Oryza sativa Os06g0571400 – Elongation factor 1-gamma 3

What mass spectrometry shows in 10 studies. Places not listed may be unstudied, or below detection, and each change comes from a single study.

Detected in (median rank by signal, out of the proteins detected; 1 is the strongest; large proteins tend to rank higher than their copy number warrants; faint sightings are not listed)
  seed | #200 of 6000 (1 study)
  shoot (Oryza sativa with Rhizoctonia solani) | #180 of 4300 (1 study)
  shoot | #190 of 4300 (1 study)
  cultured cells | #140 of 1900 (1 study)
  leaf | #360 of 6200 (5 studies, 340 to 710)
  seedling | #330 of 4200 (1 study)
  anther | #230 of 1700 (1 study)
  leaf (Oryza sativa with Magnaporthe oryzae) | #620 of 2300 (1 study)

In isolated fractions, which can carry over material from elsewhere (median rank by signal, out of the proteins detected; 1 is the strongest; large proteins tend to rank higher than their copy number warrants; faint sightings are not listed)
  shoot, extracellular vesicles (Oryza sativa with Rhizoctonia solani) | #330 of 3300 (1 study)
  shoot, extracellular vesicles | #450 of 3900 (1 study)
  leaf sheath, plasma membrane | #420 of 1900 (1 study)

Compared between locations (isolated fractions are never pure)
  seed vs leaf — Oryza sativa — 2.9× higher (n=3)